**LOC_Os03g21950, fumarate hydratase in Oryza sativa**

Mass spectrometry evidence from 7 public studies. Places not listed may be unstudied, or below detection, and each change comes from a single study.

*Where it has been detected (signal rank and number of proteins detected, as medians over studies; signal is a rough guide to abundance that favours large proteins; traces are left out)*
  cultured cells; no. 190 of 1900 (1 study)
  leaf; no. 520 of 6800 (4 studies, 430 to 1100)
  anther; no. 290 of 1700 (1 study)
  leaf (Oryza sativa with Magnaporthe oryzae); no. 370 of 2300 (1 study)
  seed; no. 800 of 6000 (1 study)
  shoot; no. 690 of 4300 (1 study)
  shoot (Oryza sativa with Rhizoctonia solani); no. 710 of 4300 (1 study)